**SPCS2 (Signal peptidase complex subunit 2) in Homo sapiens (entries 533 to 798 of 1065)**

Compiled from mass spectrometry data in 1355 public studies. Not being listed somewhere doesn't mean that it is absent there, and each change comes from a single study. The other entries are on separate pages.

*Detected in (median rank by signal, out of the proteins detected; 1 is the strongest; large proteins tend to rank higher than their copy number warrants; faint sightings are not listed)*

  colon cancer cells  no. 1800 of 6100 (1 study)
  OCI-AML2 cells  no. 1600 of 5200 (2 studies, 1500 to 1800)
  BJ fibroblasts  no. 1100 of 2500 (1 study)
  HCT-15 cells  no. 1700 of 5900 (2 studies, 830 to 2600)
  MFM223 and MDA-MB-231 cells  no. 1900 of 6900 (1 study)
  1411H cells  no. 1000 of 2100 (1 study)
  monocytes  no. 1200 of 2900 (4 studies, 510 to 1500)
  AC16 cells (Homo sapiens with Severe acute respiratory syndrome coronavirus 2)  no. 1500 of 4400 (1 study)
  trophectoderm stem cells  no. 1200 of 3000 (1 study)
  renal proximal tubular epithelial cells  no. 2000 of 7500 (1 study)
  H4 cells  no. 1600 of 5100 (1 study)
  renal proximal tubular epithelial cells (Homo sapiens with BK polyomavirus)  no. 2000 of 7500 (1 study)
  1BR3-hTERT cells  no. 2000 of 7400 (1 study)
  SKM-1 cells  no. 1800 of 6000 (1 study)
  differentiated SH-SY5Y cells  no. 830 of 1300 (1 study)
  adipose tissue mast cells  no. 1200 of 3000 (1 study)
  DAOY cells  no. 1800 of 5900 (2 studies, 1500 to 2000)
  pancreatic stellate cells  no. 1500 of 4200 (1 study)
  ascending colon  no. 1100 of 2300 (1 study)
  BT-549 cells  no. 2000 of 7200 (2 studies, 1200 to 2700)
  right atrial appendage  no. 1400 of 3900 (1 study)
  lymphoblastoid cells  no. 1400 of 3600 (2 studies, 1200 to 1600)
  MOLT-4 cells  no. 1700 of 5600 (2 studies, 1700 to 1800)
  HFF cells infected with parasites (Toxoplasma gondii with Homo sapiens)  no. 1500 of 4000 (1 study)
  tumor-associated macrophages  no. 1600 of 4700 (2 studies)
  SCaBER cells  no. 1700 of 5400 (1 study)
  KM12L4a cells  no. 1700 of 5600 (1 study)
  frontal lobe  no. 1300 of 3000 (1 study)
  SCC61 cells  no. 1300 of 3300 (1 study)
  SK-N-SH cells  no. 1300 of 3300 (1 study)
  HFFF-TERT fibroblasts (Homo sapiens with human cytomegalovirus)  no. 1800 of 5800 (1 study)
  JeKo-1 cells  no. 1700 of 5500 (1 study)
  COR-L24 cells  no. 2200 of 8500 (1 study)
  heart left ventricle  no. 1800 of 5600 (2 studies, 1500 to 2000)
  cortical plate  no. 1200 of 2600 (1 study)
  HFFF-TERT fibroblasts  no. 2000 of 6900 (2 studies, 1900 to 2000)
  ME-1 cells  no. 1800 of 5800 (1 study)
  ventricular zone  no. 1200 of 2600 (1 study)
  naive T cells  no. 1700 of 5400 (1 study)
  thymus  no. 1300 of 3100 (1 study)
  oral squamous cell carcinoma  no. 1600 of 4600 (1 study)
  epiretinal membrane  no. 800 of 1200 (1 study)
  honeycomb cyst airway  no. 1400 of 3500 (1 study)
  heart  no. 1500 of 4200 (3 studies, 1500 to 1800)
  SK-N-SH cells (Homo sapiens with Japanese encephalitis virus)  no. 1400 of 3200 (1 study)
  ECRF24 cells  no. 1400 of 3300 (1 study)
  pancreatic neuroendocrine neoplasm  no. 2000 of 7000 (1 study)
  vertebra  no. 1800 of 5700 (1 study)
  HFFF-TERT fibroblasts (Homo sapiens with Vaccinia virus)  no. 2000 of 6900 (2 studies)
  fibroblasts (Homo sapiens with Human betaherpesvirus 5)  no. 2000 of 6900 (1 study)
  spleen  no. 1400 of 3200 (1 study)
  RPE1 cells  no. 1300 of 3000 (5 studies, 650 to 1900)
  Tig120 fibroblasts  no. 1400 of 3500 (1 study)
  SiHa cells (Homo sapiens with Human papillomavirus type 16)  no. 1500 of 3900 (1 study)
  brown adipocytes  no. 1300 of 3100 (1 study)
  HEK293 Flp-In cells  no. 2200 of 8400 (1 study)
  HGEK-16 gingival keratinocytes (Homo sapiens with Aggregatibacter aphrophilus with Aggregatibacter actinomycetemcomitans)  no. 1400 of 3300 (1 study)
  HGEK-16 gingival keratinocytes (Homo sapiens with Aggregatibacter actinomycetemcomitans)  no. 1400 of 3300 (1 study)
  colorectal cancer organoids  no. 1900 of 6300 (2 studies, 1200 to 2700)
  medulloblastoma  no. 2100 of 7700 (2 studies, 1800 to 2500)
  HCC1937 cells  no. 1600 of 4100 (1 study)
  EOL-1 cells  no. 1900 of 5900 (1 study)
  dentate gyrus  no. 1700 of 4900 (1 study)
  femoral artery  no. 1500 of 3600 (1 study)
  appendix  no. 1100 of 2000 (1 study)
  patient-derived glioblastoma cells  no. 1600 of 4100 (1 study)
  circulating osteoprogenitor cells  no. 1300 of 2900 (1 study)
  BT12 cells  no. 1200 of 2400 (1 study)
  THP-1 cells (Homo sapiens with Semliki Forest virus)  no. 1700 of 4900 (1 study)
  QBI-293 cells  no. 2100 of 7000 (1 study)
  OCI-AML3 cells  no. 1600 of 4300 (3 studies, 930 to 1700)
  visceral adipose tissue  no. 1200 of 2400 (2 studies, 1100 to 1300)
  myospheres  no. 1200 of 2500 (1 study)
  MDA-MB-468 cells  no. 1900 of 5600 (5 studies, 1500 to 2600)
  nasal epithelium ALI culture (Homo sapiens with Severe acute respiratory syndrome coronavirus 2)  no. 1700 of 4300 (1 study)
  hCMEC/D3 cells  no. 1900 of 5500 (2 studies, 1800 to 2000)
  RD cells (Homo sapiens with Enterovirus A71)  no. 1300 of 2600 (1 study)
  RKO cells  no. 1900 of 5600 (8 studies, middle half 1300 to 2600)
  OCI-AML5 cells  no. 1900 of 5900 (1 study)
  melanoma  no. 2200 of 7300 (3 studies, 580 to 2400)
  CD34+ hematopoietic stem/progenitor cells  no. 2100 of 7000 (1 study)
  NB1 cells  no. 2300 of 8300 (2 studies, 1600 to 3000)
  bone marrow mesenchymal progenitor cells  no. 1500 of 3500 (1 study)
  skull  no. 1700 of 4200 (2 studies, 1300 to 2000)
  HBEC3-KT cells  no. 1700 of 4600 (1 study)
  occipital artery  no. 1700 of 4200 (1 study)
  SIG-M5 cells  no. 2000 of 5800 (1 study)
  ACH-3P cells  no. 1300 of 2600 (1 study)
  bone marrow stromal cells  no. 1400 of 2800 (2 studies, 780 to 1900)
  A549 cells (Homo sapiens with Severe acute respiratory syndrome coronavirus 2)  no. 1700 of 4500 (3 studies, 960 to 3000)
  NT2-D1 cells  no. 1800 of 4800 (1 study)
  iris  no. 1300 of 2800 (1 study)
  alveoli  no. 960 of 1400 (1 study)
  foreskin fibroblasts  no. 1400 of 3000 (3 studies, 1400 to 1900)
  mesangial cells  no. 2100 of 6800 (1 study)
  Kasumi-1 cells  no. 1900 of 5200 (2 studies, 1600 to 2100)
  bone marrow leukemic blasts  no. 1200 of 2200 (1 study)
  VCaP cells  no. 2000 of 6300 (2 studies, 1900 to 2200)
  H226 cells  no. 1500 of 3100 (1 study)
  kidney cortex  no. 1500 of 3100 (3 studies, 670 to 1500)
  Caco-2 cells  no. 1800 of 4500 (5 studies, 980 to 2800)
  urine  no. 1200 of 2300 (1 study)
  U251 cells  no. 1900 of 5400 (3 studies, 1700 to 2100)
  C1R cells  no. 1200 of 2200 (1 study)
  carotid atherosclerotic plaque  no. 1700 of 4400 (1 study)
  NCH82 cells  no. 1300 of 2600 (1 study)
  peripheral blood mononuclear cells  no. 2000 of 5900 (5 studies, 860 to 2700)
  Caki-1 cells  no. 1300 of 2300 (2 studies, 850 to 1700)
  imBMEP-A cells  no. 1600 of 3500 (1 study)
  IGROV1 cells  no. 1900 of 5200 (1 study)
  SUP-T1 cells  no. 1400 of 2700 (2 studies, 1000 to 1700)
  prefrontal cortex  no. 2500 of 8500 (1 study)
  ileum  no. 1600 of 3500 (1 study)
  semen  no. 1100 of 1800 (1 study)
  monocyte-derived dendritic cells  no. 1200 of 2100 (1 study)
  nasal epithelium ALI culture  no. 1800 of 4300 (1 study)
  A-498 cells  no. 2000 of 5300 (2 studies, 1700 to 2300)
  SU-DIPGXIII cells  no. 1400 of 2600 (1 study)
  OVCAR-8 cells  no. 2100 of 6000 (3 studies, 1300 to 2500)
  BeWo b30 cells  no. 1700 of 4000 (1 study)
  LOUCY cells  no. 1600 of 3600 (1 study)
  cholangiocytes  no. 2400 of 7500 (1 study)
  H1688 cells  no. 1300 of 2200 (1 study)
  alveolar type 2 epithelial cells  no. 1400 of 2600 (1 study)
  myocardium  no. 2100 of 6000 (1 study)
  iPSC-derived neuronal cells  no. 2400 of 7600 (1 study)
  adrenal gland  no. 2200 of 6300 (3 studies, 560 to 2600)
  ReN-derived astrocytes  no. 1300 of 2300 (1 study)
  cortical neurons  no. 1300 of 2200 (1 study)
  Ewing sarcoma xenograft tumors (Homo sapiens with Mus musculus)  no. 2100 of 5600 (1 study)
  MOLT-16 cells  no. 1600 of 3400 (1 study)
  meningioma  no. 1300 of 2100 (1 study)
  paraganglioma  no. 1700 of 3500 (1 study)
  RMG-1 cells  no. 1400 of 2500 (1 study)
  CCRF-CEM cells  no. 1700 of 3600 (1 study)
  T2 cells  no. 1900 of 4700 (1 study)
  embryoid bodies  no. 2400 of 7200 (1 study)
  Caki-2 cells  no. 1600 of 3300 (1 study)
  HPB-ALL cells  no. 1600 of 3200 (1 study)
  regulatory T cells  no. 1600 of 3100 (1 study)
  H9 embryonic stem cells  no. 1900 of 4600 (1 study)
  umbilical cord blood  no. 1300 of 2200 (1 study)
  HSB-2 cells  no. 1700 of 3300 (1 study)
  MEL202 R625G-DEG cells  no. 2600 of 7900 (1 study)
  HUVEC-CS cells  no. 2200 of 5900 (1 study)
  MelJuSo cells  no. 2100 of 5000 (2 studies, 1300 to 2800)
  SK-MEL-239 cells  no. 2000 of 4700 (1 study)
  iPSC-derived retinal pigment epithelium  no. 2500 of 7600 (1 study)
  ovarian carcinoma  no. 1900 of 4400 (1 study)
  JSQ-3 cells  no. 1700 of 3300 (1 study)
  epidermis  no. 1400 of 2200 (2 studies, 1200 to 1600)
  WPMY-1 cells  no. 1600 of 3100 (1 study)
  PC-3 and PC-3M cells  no. 1500 of 2600 (1 study)
  LNCaP-abl cells  no. 1300 of 1900 (1 study)
  low-grade serous ovarian cancer cells  no. 1700 of 3400 (1 study)
  143B cells  no. 2000 of 4500 (1 study)
  TIG-3 cells  no. 2400 of 6700 (1 study)
  olfactory bulb  no. 1700 of 3300 (1 study)
  hematopoietic stem cells  no. 1800 of 3500 (1 study)
  meninges  no. 1600 of 2800 (2 studies, 1500 to 1600)
  A549-hACE2 cells (Homo sapiens with Severe acute respiratory syndrome coronavirus 2)  no. 2400 of 6700 (1 study)
  urothelial tumoroids  no. 1800 of 3800 (1 study)
  Purkinje cells  no. 1700 of 3400 (1 study)
  OE33 cells  no. 2000 of 4600 (2 studies, 2000 to 2100)
  RS4;11 cells  no. 2300 of 5800 (1 study)
  cartilage chondrocytes  no. 1700 of 3100 (1 study)
  ALL-SIL cells  no. 1700 of 3300 (1 study)
  A549-hACE2 cells  no. 2500 of 6700 (1 study)
  UPMM2 cells  no. 1600 of 3000 (1 study)
  conventional CD4+ T cells  no. 1600 of 3000 (1 study)
  NCI-H1568 cells  no. 2600 of 7200 (1 study)
  2102Ep cells  no. 1700 of 3200 (1 study)
  NCI-H1650 cells  no. 1800 of 3300 (1 study)
  uterine fluid  no. 1500 of 2400 (1 study)
  HPAC cells  no. 1500 of 2400 (3 studies, 1300 to 1800)
  urothelial tumor cells  no. 1900 of 3700 (1 study)
  SeAx cells  no. 1800 of 3500 (1 study)
  A1847 cells  no. 2000 of 4400 (1 study)
  cancer cell lines  no. 2600 of 6900 (2 studies, 2400 to 2700)
  HBLAK cells  no. 1500 of 2400 (1 study)
  cerebral cortex  no. 2300 of 5600 (3 studies, 1900 to 3300)
  left atrium  no. 2300 of 5300 (1 study)
  dermal microvascular endothelial cells  no. 2500 of 6700 (2 studies, 1200 to 3800)
  AsPC-1 cells  no. 2300 of 5300 (2 studies, 2200 to 2300)
  CD3+ T cells  no. 1700 of 3100 (1 study)
  MDA-MB-231-LM2 cells  no. 2400 of 5600 (1 study)
  brainstem  no. 2000 of 4000 (1 study)
  Ewing sarcoma cells  no. 2700 of 7300 (1 study)
  PL45 cells  no. 1600 of 2500 (1 study)
  ACHN cells  no. 1900 of 3400 (1 study)
  brain  no. 2300 of 5100 (3 studies, 1300 to 2400)
  Caco-2 cells (Homo sapiens with Severe acute respiratory syndrome coronavirus 2)  no. 2300 of 5200 (3 studies, 920 to 2500)
  high-grade glioma  no. 1900 of 3500 (2 studies, 1600 to 2200)
  UPMM3 cells  no. 1800 of 3200 (1 study)
  iPSC-derived dopaminergic neurons  no. 3000 of 8800 (1 study)
  VM-Cub-1 cells  no. 1600 of 2400 (1 study)
  P12-ICHIKAWA cells  no. 1900 of 3300 (1 study)
  pleura  no. 2400 of 5500 (1 study)
  Burkitt lymphoma tumor  no. 2300 of 4900 (1 study)
  skeletal muscle  no. 2000 of 3700 (4 studies, 1700 to 2600)
  Hs 766T cells  no. 1700 of 2700 (1 study)
  testis  no. 2500 of 5700 (1 study)
  skeletal muscle myotubes  no. 1900 of 3400 (2 studies, 1600 to 2200)
  placenta  no. 1700 of 2500 (1 study)
  PEER cells  no. 1900 of 3400 (1 study)
  soleus muscle  no. 2300 of 4700 (2 studies, 1600 to 2900)
  brainstem organoids  no. 1800 of 3000 (1 study)
  frontal cortex  no. 2200 of 4100 (1 study)
  CHME3 cells  no. 2100 of 3800 (1 study)
  SUIT-2 cells  no. 1700 of 2500 (1 study)
  ovarian clear cell carcinoma cells  no. 2700 of 6100 (1 study)
  KARPAS-45 cells  no. 2000 of 3400 (1 study)
  Patu-T cells  no. 1800 of 2800 (1 study)
  Panc 10.05 cells  no. 2500 of 5500 (1 study)
  olfactory neuroepithelial cells  no. 1900 of 2900 (1 study)
  right atrium  no. 2600 of 5200 (2 studies, 2300 to 2800)
  MAST109 cells  no. 3300 of 8700 (1 study)
  left ventricle  no. 2500 of 5000 (5 studies, 2000 to 2800)
  peripheral blood leukocytes  no. 2300 of 4100 (1 study)
  Mast97 cells  no. 3400 of 8700 (1 study)
  OCI-Ly1 cells  no. 3200 of 7900 (1 study)
  BxPC-3 cells  no. 2100 of 3300 (3 studies, 1200 to 2100)
  left ventricle myocardium  no. 2000 of 2800 (1 study)
  DKFZ-BT66 cells  no. 2800 of 5700 (1 study)
  SW48 cells  no. 2200 of 3400 (1 study)
  NLF cells  no. 2200 of 3600 (1 study)
  H1975 cells  no. 2100 of 3000 (1 study)
  lymphoma cell lines  no. 3600 of 9100 (1 study)
  D283 Med cells  no. 3800 of 9600 (1 study)
  NCI-H838 cells  no. 2200 of 3100 (1 study)
  KCNR cells  no. 3600 of 8700 (1 study)
  blastocyst  no. 2900 of 5800 (1 study)
  substantia nigra  no. 2800 of 5000 (2 studies, 2300 to 3200)
  SQ20B cells  no. 2200 of 3200 (1 study)
  lentoid bodies  no. 3700 of 8700 (1 study)
  LM2 cells  no. 3400 of 7400 (1 study)
  naive pluripotent stem cells  no. 2600 of 4300 (1 study)
  kidney tubulointerstitium  no. 3400 of 6800 (1 study)
  temporal cortex  no. 2900 of 4800 (2 studies)
  SCC13 cells  no. 2700 of 4400 (1 study)
  hippocampal graft (Homo sapiens with Mus musculus)  no. 3700 of 7600 (1 study)
  DKFZ-BT40 cells  no. 3100 of 5600 (1 study)
  cultured breast cell line  no. 3600 of 6900 (1 study)
  K029A cells  no. 3500 of 6600 (1 study)
  THP-1 macrophages (Homo sapiens with Vaccinia virus)  no. 3900 of 7200 (1 study)
  choroid plexus organoids  no. 3800 of 6300 (1 study)
  Flp-In 293 cells  no. 4400 of 7700 (1 study)

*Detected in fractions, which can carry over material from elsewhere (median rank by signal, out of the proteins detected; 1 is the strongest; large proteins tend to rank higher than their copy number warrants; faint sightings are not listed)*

  HEK293T cells, REEP5-positive ER membrane vesicles  no. 52 of 3700 (1 study)
  myeloma plasma cells, cell surface  no. 50 of 2000 (1 study)
  HEK293T cells, SEC61b-positive ER membrane vesicles  no. 47 of 1700 (1 study)
  ARPE-19 cells, late endosomes  no. 90 of 2400 (1 study)
  SHEP21N cells, membranes  no. 130 of 3200 (1 study)
  CD138+ myeloma plasma cells, cell surface  no. 62 of 510 (1 study)
  K562 cells, mitochondria insoluble fraction  no. 140 of 2700 (1 study)
  lung adenocarcinoma cell lines, membranes  no. 150 of 2200 (1 study)
  neuroblastoma xenograft, plasma membrane  no. 220 of 4300 (1 study)
  MM.1S cells, cell surface  no. 210 of 2900 (1 study)
  IMR-5 cells, plasma membrane  no. 270 of 4500 (1 study)
  Kelly cells, plasma membrane  no. 240 of 3400 (1 study)
  ARPE-19 cells, early endosomes  no. 210 of 2600 (1 study)
  A549 cells, early endosomes (Homo sapiens with Influenza A virus)  no. 370 of 7400 (1 study)
  K562 cells, mitochondria soluble fraction  no. 200 of 2200 (1 study)
  lung, extracellular vesicles  no. 190 of 1800 (1 study)
  metastatic melanoma tissue, extracellular vesicles  no. 340 of 6000 (1 study)
  NB-EBC1 cells, plasma membrane  no. 310 of 5000 (1 study)
  SK-N-BE(2)-C cells, plasma membrane  no. 310 of 4900 (1 study)